## Homo sapiens Microfibrillar-associated protein 2 (MFAP2)

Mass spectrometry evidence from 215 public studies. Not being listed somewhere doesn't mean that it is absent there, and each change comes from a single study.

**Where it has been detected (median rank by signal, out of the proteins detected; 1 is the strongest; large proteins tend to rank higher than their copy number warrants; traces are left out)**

gastric tumor stroma	rank 28 of 1500 (1 study)
amnion	rank 95 of 2100 (1 study)
meninges	rank 130 of 3100 (1 study)
gastric tumor tissue immune cells	rank 130 of 1600 (1 study)
right atrial appendage	rank 220 of 3900 (1 study)
placental villi (Homo sapiens with Zika virus)	rank 260 of 3200 (1 study)
placental villi	rank 260 of 3200 (1 study)
arterial media	rank 120 of 670 (1 study)
pancreatic stroma	rank 350 of 5300 (1 study)
lung airway cells	rank 190 of 1500 (1 study)
ovary	rank 250 of 2300 (1 study)
pancreatic tumor stroma	rank 230 of 1900 (1 study)
intracranial artery	rank 110 of 420 (1 study)
lens capsule	rank 140 of 680 (2 studies, 77 to 210)
hESC-derived organoids	rank 540 of 7200 (1 study)
femoral artery	rank 410 of 3600 (1 study)
thoracic aorta	rank 580 of 6800 (1 study)
aortic valve	rank 460 of 3800 (1 study)
colorectal tumor	rank 590 of 6100 (3 studies, 400 to 3600)
kidney organoids	rank 470 of 3800 (2 studies, 78 to 870)
lung fibroblasts on scaffold	rank 150 of 390 (1 study)
palmar fascia	rank 99 of 160 (1 study)
cardiac organoids	rank 570 of 5200 (2 studies, 360 to 790)
nucleus pulposus	rank 240 of 830 (1 study)
NP/inner annulus fibrosus	rank 280 of 990 (1 study)
heart	rank 580 of 4200 (3 studies, 400 to 1000)
fibroblastic foci	rank 510 of 2700 (1 study)
lung adenocarcinoma	rank 730 of 4800 (2 studies, 440 to 1000)
left ventricle myocardium	rank 560 of 2800 (1 study)
choroid plexus organoids	rank 860 of 6300 (1 study)
brainstem organoids	rank 600 of 3000 (1 study)
interventricular septum	rank 840 of 5400 (1 study)
vitreous humor	rank 280 of 540 (1 study)
adrenal gland	rank 880 of 4900 (2 studies, 450 to 1300)
amniotic fluid	rank 530 of 1800 (1 study)
lentoid bodies	rank 1200 of 8700 (1 study)
aqueous humor	rank 370 of 780 (5 studies, 240 to 700)
oral squamous cell carcinoma	rank 900 of 4600 (1 study)
appendix	rank 610 of 2000 (1 study)
skin	rank 830 of 3400 (5 studies, 460 to 2000)
cerebral organoids	rank 1100 of 6100 (5 studies, 650 to 4400)
ovarian tumor	rank 1200 of 7300 (3 studies, 1200 to 2400)
lung	rank 930 of 4200 (6 studies, 310 to 3900)
inner annulus fibrosus	rank 450 of 970 (1 study)
pancreatic tumor	rank 1000 of 5100 (4 studies, 370 to 2000)
neural stem cell spheroids	rank 780 of 2600 (1 study)
outer annulus fibrosus	rank 610 of 1500 (1 study)
retinal pigment epithelium	rank 1400 of 7100 (1 study)
iPSC-derived retinal pigment epithelium	rank 1500 of 7600 (1 study)
head and neck squamous cell carcinoma tumor	rank 1600 of 9200 (1 study)
epiretinal membrane	rank 570 of 1200 (1 study)
iPSC-derived midbrain progenitor cells	rank 1400 of 6700 (1 study)
cerebrospinal fluid	rank 620 of 1300 (2 studies, 380 to 850)
sural nerve	rank 540 of 920 (1 study)
visceral adipose tissue	rank 850 of 2300 (1 study)
testis	rank 800 of 2000 (1 study)
anus	rank 910 of 2600 (1 study)
brain endothelial cells	rank 1700 of 8500 (1 study)
breast lobules	rank 570 of 900 (1 study)
left atrium	rank 1400 of 5300 (1 study)
colon	rank 1400 of 4400 (5 studies, 610 to 2600)
myospheres	rank 1000 of 2500 (1 study)
Merkel cell carcinoma xenograft tumor (Homo sapiens with Mus musculus)	rank 2200 of 11000 (1 study)
skull	rank 1200 of 3300 (1 study)
carotid atherosclerotic plaque	rank 1400 of 4400 (1 study)
synovial fibroblasts	rank 1700 of 6000 (1 study)
myocardium	rank 1700 of 6000 (1 study)
midbrain organoids	rank 1800 of 6300 (1 study)
prostate	rank 900 of 1600 (2 studies, 290 to 1500)
subcutaneous adipose tissue	rank 1100 of 2200 (1 study)
craniopharyngioma	rank 1400 of 3600 (1 study)
kidney tubules	rank 1700 of 5000 (1 study)
ovarian carcinoma	rank 1600 of 4400 (1 study)
liver endothelial cells	rank 2200 of 8400 (1 study)
cartilage chondrocytes	rank 1400 of 3100 (1 study)
olfactory mucosa	rank 1500 of 3300 (1 study)
iris	rank 1400 of 2800 (1 study)
pancreatic tumor epithelium	rank 1500 of 3200 (1 study)
alveoli	rank 980 of 1400 (1 study)
blood outgrowth endothelial cells	rank 2400 of 8300 (1 study)
Huh7 xenograft tumor (Homo sapiens with Mus musculus)	rank 1700 of 4400 (1 study)
melanoma	rank 2100 of 6100 (2 studies, 460 to 3700)
cardiac endothelial cells	rank 2400 of 8400 (1 study)
right atrium	rank 1900 of 5200 (2 studies, 1200 to 2700)
left atrial appendage	rank 1200 of 2200 (1 study)
liver	rank 1900 of 5100 (5 studies, 640 to 3300)
exocrine pancreas parenchyma	rank 2100 of 5900 (1 study)
SK-N-BE(2) cells (Homo sapiens with Human alphaherpesvirus 3)	rank 2100 of 5600 (1 study)
colon mucosa	rank 1800 of 4100 (2 studies, 1400 to 2100)
endothelial colony forming cells	rank 2600 of 8300 (1 study)
thyroid gland	rank 1800 of 4000 (1 study)
pancreatic neuroendocrine neoplasm	rank 2400 of 7000 (1 study)
pheochromocytoma cells	rank 1800 of 3600 (1 study)
lung tumor	rank 1800 of 3500 (3 studies, 600 to 2100)
teratoma	rank 1700 of 3400 (1 study)
HUVEC	rank 2900 of 8900 (2 studies, 1700 to 4000)
urinary bladder	rank 2100 of 4600 (1 study)
breast	rank 2000 of 4200 (4 studies, 1200 to 3200)
kidney endothelial cells	rank 2900 of 8500 (1 study)
tumor	rank 2500 of 6200 (1 study)
left ventricle	rank 2400 of 5600 (4 studies, 1200 to 3900)
small airway	rank 1700 of 2600 (1 study)
lung endothelial cells	rank 3100 of 8500 (1 study)
endometrium	rank 2100 of 4000 (1 study)
stem cell-derived cardiomyocyte aggregates	rank 2100 of 4000 (1 study)
mesenchymal stem cells	rank 2800 of 6800 (1 study)
sonicate fluid	rank 1800 of 2700 (1 study)
iPSC-derived cardiomyocytes	rank 3200 of 8800 (2 studies, 2400 to 4100)
SK-N-BE(2) cells	rank 2600 of 5600 (1 study)
SU.86.86 cells	rank 3100 of 7900 (1 study)
bone marrow mesenchymal stromal cells	rank 2700 of 5800 (1 study)
iPSC-derived midbrain dopaminergic neurons	rank 3100 of 6800 (2 studies, 2500 to 3600)
induced pluripotent stem cells	rank 3300 of 8000 (4 studies, 2000 to 4800)
astrocytes	rank 2900 of 5600 (1 study)
aortic endothelial cells	rank 3600 of 8600 (1 study)
high-grade glioma	rank 2700 of 4600 (1 study)
esophagus	rank 3200 of 6000 (1 study)
umbilical vein endothelial cells	rank 3400 of 6500 (1 study)
H9 embryonic stem cells	rank 3000 of 4600 (1 study)
brain organoids (Homo sapiens with Oropouche virus)	rank 3400 of 5200 (1 study)
liver spheroids	rank 3600 of 5900 (1 study)
embryonic stem cells	rank 4000 of 7200 (3 studies, 1900 to 4600)
cancer cell lines	rank 4100 of 7300 (1 study)
iPSC-derived endothelial cells	rank 4000 of 6700 (1 study)
kidney tubulointerstitium	rank 4300 of 6800 (1 study)
medulloblastoma	rank 4700 of 7700 (2 studies, 3700 to 5700)
foreskin fibroblasts	rank 5200 of 9000 (1 study)
organotypic epidermis	rank 4500 of 6700 (1 study)
articular chondrocytes	rank 4800 of 7200 (1 study)
metastatic pancreatic ductal adenocarcinoma tumor	rank 4900 of 7000 (1 study)
embryoid bodies	rank 5800 of 9500 (1 study)
medulloblastoma tumor	rank 5700 of 8300 (1 study)

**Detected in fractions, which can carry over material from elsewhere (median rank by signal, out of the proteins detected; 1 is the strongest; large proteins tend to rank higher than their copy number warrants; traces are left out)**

lung, extracellular vesicles	rank 18 of 1800 (1 study)
Man-13 embryonic stem cells, culture medium	rank 74 of 2300 (1 study)
palmar fascia, decellularized extracellular matrix	rank 36 of 430 (1 study)
ASC52telo cells, extracellular vesicles	rank 180 of 3700 (1 study)
lung scaffold, decellularized extracellular matrix	rank 82 of 480 (1 study)
lung, insoluble fraction	rank 140 of 1400 (1 study)
placenta, extracellular matrix	rank 160 of 1100 (1 study)
induced pluripotent stem cells, culture medium	rank 200 of 1600 (1 study)
adipocytes, extracellular vesicles	rank 160 of 920 (1 study)
bone marrow mesenchymal stromal cells, culture medium	rank 240 of 1900 (1 study)
cardiac progenitor cells, extracellular vesicles	rank 180 of 1100 (1 study)
T-47D cells, extracellular vesicles	rank 150 of 690 (1 study)
engineered vascular tissue, ECM-enriched extract (guanidine)	rank 500 of 7800 (1 study)
mesenchymal stromal cells, extracellular vesicles	rank 270 of 2200 (1 study)
frontal cortex, sarkosyl-insoluble fraction	rank 270 of 2100 (1 study)
adipocytes, culture medium	rank 240 of 1600 (1 study)
RPE-1 cells, cell-derived extracellular matrix	rank 210 of 1200 (1 study)
mesenchymal stem cells, culture medium	rank 200 of 950 (1 study)
1411H cells, culture medium	rank 210 of 990 (1 study)
N/TERT keratinocytes, culture medium	rank 180 of 740 (1 study)
keratinocytes, culture medium	rank 290 of 1600 (1 study)
SW480 cells, culture medium	rank 520 of 5100 (1 study)
iPSC-derived cardiac fibroblast matrix, decellularized extracellular matrix	rank 570 of 5700 (1 study)
NB-19 cells, culture medium	rank 210 of 750 (1 study)
kidney organoids, extracellular matrix	rank 490 of 3500 (1 study)
iPSC-derived cardiomyocytes, culture medium	rank 320 of 1500 (1 study)
amniotic fluid, extracellular vesicles	rank 510 of 3400 (2 studies, 290 to 720)
stem cells from human exfoliated deciduous teeth, culture medium	rank 400 of 2100 (1 study)
dental pulp stem cells, culture medium	rank 430 of 2300 (1 study)
breast fibroblasts, extracellular vesicles	rank 320 of 1100 (1 study)
lung, soluble fraction	rank 460 of 2300 (1 study)
HBEC34-KT cells, culture medium	rank 690 of 5000 (1 study)
pancreatic stellate cells, culture medium	rank 330 of 1100 (1 study)
cerebral cortex, microvessels	rank 800 of 6100 (1 study)
glioblastoma cells, culture medium	rank 500 of 2400 (1 study)
HEK293T cells, culture medium	rank 460 of 1600 (1 study)
HCT116 cells, extracellular vesicles	rank 520 of 1800 (1 study)
HEK293 cells, culture medium	rank 730 of 2500 (1 study)
colorectal cancer organoids, culture medium	rank 940 of 3700 (1 study)
engineered vascular tissue, soluble extract	rank 1600 of 8100 (1 study)
angular gyrus, sarkosyl-insoluble fraction	rank 1800 of 7500 (1 study)

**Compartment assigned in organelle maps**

nucleus (UniProt gives secreted and extracellular space)	SGBS preadipocytes

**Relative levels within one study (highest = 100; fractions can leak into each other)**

embryoid bodies 100, embryonic stem cells 46, foreskin fibroblasts 38
white adipose tissue 100, stromal vascular fraction 96
gastric tumor stroma 100, gastric tumor tissue immune cells 13, gastric tumor tissue 1
fractions of neural stem cells: nucleus 100, cytosol 13, whole 10

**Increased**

LPS (24 h) vs untreated [differentiated polarized monolayers of human ARPE-19 cells]: 1.6× (n=3)
osteogenic induction for 14 days vs growth medium (day 0), mock control cells [human ASC/TERT1 adipose-derived mesenchymal stem cells carrying an empty vector]: 50× (n=3)
triple-negative breast tumor vs matched adjacent non-tumor tissue [surgically resected breast tissue from patients with triple-negative breast cancer]: 2.9× (n=9)
DZNep vs vehicle, SARS-CoV infected [primary normal human bronchial epithelial cells (NHBE) grown in culture]: 4.3× (n=6)
day 25 vs day 0 of differentiation [human cerebral organoids derived from stem cells]: 2.2× (n=4)
day 43 vs day 0 of differentiation [human cerebral organoids derived from stem cells]: 1.6× (n=4)
colorectal cancer tumor vs adjacent normal tissue [colon tissue from colorectal cancer patients]: 2.1× (n=45)
colorectal cancer vs adenoma [colorectal carcinoma tissue vs colorectal adenoma tissue]: 2.3× (n=30)
STM METTL3 inhibitor vs DMSO [cultured human cells]: 1.3× (n=4)
embryoid body differentiation vs undifferentiated stem cells [embryoid bodies differentiated from human H9 embryonic stem cells vs human H9 embryonic stem cells]: 2.1× (n=3)
embryoid body differentiation vs undifferentiated stem cells [embryoid bodies differentiated from human HS980 embryonic stem cells vs human HS980 embryonic stem cells]: 1.3× (n=3)
iPSC-derived endothelial cells (day 21) vs undifferentiated iPSCs [human iPSC-derived endothelial cells vs human induced pluripotent stem cells]: 5.3× (n=3)
day 4 of differentiation vs day 0 iPSCs [human Ff-I01 iPSCs differentiated into hepatocyte-like cells in 2D culture]: 2.5× (n=2)
day 7 of differentiation vs day 0 iPSCs [human Ff-I01 iPSCs differentiated into hepatocyte-like cells in 2D culture]: 2.4× (n=3)
day 9 of differentiation vs day 0 iPSCs [human Ff-I01 iPSCs differentiated into hepatocyte-like cells in 2D culture]: 2.8× (n=3)
day 11 of differentiation vs day 0 iPSCs [human Ff-I01 iPSCs differentiated into hepatocyte-like cells in 2D culture]: 3.9× (n=3)
day 13 of differentiation vs day 0 iPSCs [human Ff-I01 iPSCs differentiated into hepatocyte-like cells in 2D culture]: 3.6× (n=3)
idiopathic pulmonary fibrosis vs control [lung tissue biopsies from adult patients]: 2× (n=11)
TGFb1 (20 ng/ml, 5 h) vs untreated, both with control siRNA [conditioned medium of immortalized Duchenne muscular dystrophy human myotubes]: 8.4× (n=3)
day 21 neural stem cells vs day 0 iPSCs [3D neural stem cell spheroids derived from human SBAD2 iPSCs by neural induction vs human SBAD2 induced pluripotent stem cells]: quantified only in D21 control (n=5)
pancreatoblastoma vs normal [formalin-fixed paraffin-embedded pancreas tissue from people]: 3.8× (n=9)
pancreatic ductal adenocarcinoma vs normal [formalin-fixed paraffin-embedded pancreas tissue from people]: 13× (n=9)
IL-1β priming vs unprimed [conditioned medium of placenta-derived mesenchymal stromal cells from human donors]: 2.1× (n=3)
10 µM TBBPA vs DMSO (8 days) [in vitro differentiated human SGBS adipocytes]: 4.7× (n=4)
10 µM TBBPS vs DMSO (8 days) [in vitro differentiated human SGBS adipocytes]: 1.6× (n=4)
10 µM TCBPA vs DMSO (8 days) [in vitro differentiated human SGBS adipocytes]: 1.8× (n=4)
retinoic acid in 10% FBS for 6 days vs undifferentiated [human SH-SY5Y neuroblastoma cells]: 4.3× (n=3)
retinoic acid then retinoic acid plus TPA in 10% FBS for 6 days vs undifferentiated [human SH-SY5Y neuroblastoma cells]: 5.2× (n=3)
retinoic acid in 3% FBS for 6 days vs undifferentiated [human SH-SY5Y neuroblastoma cells]: 6.1× (n=3)
retinoic acid then retinoic acid plus TPA in 3% FBS for 6 days vs undifferentiated [human SH-SY5Y neuroblastoma cells]: 8.7× (n=3)

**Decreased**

term vs second trimester gestation [extracellular vesicles isolated from human amniotic fluid]: 7.2× (n=6)
SARS-CoV-2 infection vs mock [primary human brain astrocytes cultured from healthy cortical tissue]: 2.8× (n=3)
HIV-1 and SARS-CoV-2 co-infection vs mock [primary human brain astrocytes cultured from healthy cortical tissue]: 3.4× (n=3)
DZNep vs vehicle, mock-infected [primary normal human bronchial epithelial cells (NHBE) grown in culture]: 6.8× (n=6)
SARS-CoV infection vs mock, both vehicle-treated [primary normal human bronchial epithelial cells (NHBE) grown in culture]: 18× (n=6)
leader vs follower subpopulation [conditioned medium of human H1299 leader subpopulation cells vs conditioned medium of human H1299 follower subpopulation cells]: 27× (n=4)
induced hepatocytes vs iPSCs, both control [induced hepatocytes differentiated from human iPSCs in culture vs human induced pluripotent stem cells]: 10× (n=5)
Ngn2-induced neurons (18 days) vs hiPSCs [human hiPSC-derived Ngn2-induced neurons vs human hiPSCs]: 2.1× (n=2)
day 17 of differentiation vs day 0 [human induced pluripotent stem cells differentiated into keratinocytes in culture]: 1.6× (n=5)
passage 0 vs day 17 of differentiation [human induced pluripotent stem cells differentiated into keratinocytes in culture]: 1.8× (n=5)
day 7 of neuronal differentiation vs undifferentiated iPSCs [human KOLF2.1J iPSCs differentiated into neurons in culture]: quantified only in day 0 (n=5)
day 10 of neuronal differentiation vs undifferentiated iPSCs [human KOLF2.1J iPSCs differentiated into neurons in culture]: quantified only in day 0 (n=5)
day 14 of neuronal differentiation vs undifferentiated iPSCs [human KOLF2.1J iPSCs differentiated into neurons in culture]: quantified only in day 0 (n=5)
day 21 of neuronal differentiation vs undifferentiated iPSCs [human KOLF2.1J iPSCs differentiated into neurons in culture]: quantified only in day 0 (n=5)
day 28 of neuronal differentiation vs undifferentiated iPSCs [human KOLF2.1J iPSCs differentiated into neurons in culture]: quantified only in day 0 (n=5)
fibrotic honeycomb airways vs non-fibrotic control airways [airway cells laser-microdissected from human lung tissue sections]: 2.9× (n=6)
palbociclib (7 days) vs DMSO [serum-free culture medium of human MDA-MB-231 breast cancer cells]: 1.3× (n=3)
formalin-fixed paraffin-embedded vs fresh frozen preservation [WHO grade I meningioma tumour tissue from patients]: 2.7× (n=8)
day 59 duct-like organoids vs day 13 pancreatic progenitors [pancreatic cells differentiated in vitro from human embryonic stem cell line HUES8]: 6.6× (n=3)
12 h after enzymatic dissociation vs undissociated monolayer [human induced pluripotent stem cell-derived retinal pigment epithelium monolayers]: 2.7× (n=3)
48 h after enzymatic dissociation vs undissociated monolayer [human induced pluripotent stem cell-derived retinal pigment epithelium monolayers]: 2.6× (n=3)
7 days after wounding vs 1 day after wounding [full-thickness skin biopsies from leg wounds of healthy older adults]: 1.5× (n=14)
reconditioning with whole blood vs decellularized [tissue-engineered human veins]: 1.6× (n=15)

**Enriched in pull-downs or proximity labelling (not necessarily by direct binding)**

N-terminally FLAG-HA-tagged FAM98B pull-down vs parental cells without construct [anti-FLAG pull-downs from human HEK Flp-In T-REx 293 cells]: 2.1× (n=3)
biotinylated glycoproteins vs non-biotinylated background, parental cells [culture medium of human 293T cells]: quantified only in PAR secretome (n=4)
biotinylated glycoproteins vs non-biotinylated background, TECPR2 mutant cells [culture medium of human 293T cells]: 31× (n=4)

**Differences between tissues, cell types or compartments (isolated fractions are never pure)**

adipocyte-fraction EVs vs stromal vascular fraction EVs [Homo sapiens extracellular vesicles]: 4× higher (n=11)
P1 subpopulation vs unfractionated bulk sEVs [Homo sapiens cardiac progenitor cells extracellular vesicles]: 2.2× lower (n=4)
P2 subpopulation vs unfractionated bulk sEVs [Homo sapiens cardiac progenitor cells extracellular vesicles]: 1.6× lower (n=4)
epithelium overlying fibroblastic foci vs IPF alveoli [laser-capture microdissected formalin-fixed lung tissue from humans]: 6.4× lower (n=11)
fibroblastic foci vs IPF alveoli [laser-capture microdissected formalin-fixed lung tissue from humans]: 1.6× higher (n=12)
tumor cell regions vs cancer-associated fibroblast regions [Homo sapiens]: 160× lower (n=3)
nucleus vs whole cell input [human neural stem cells]: 7.9× higher (n=4)
nucleus vs cytosol [human neural stem cells]: 7× higher (n=4)
stroma vs tumor epithelium [Homo sapiens]: 12× higher (n=15)
tumor cell compartment vs stroma compartment, primary tumor [Homo sapiens]: quantified only in Primary stroma (n=12)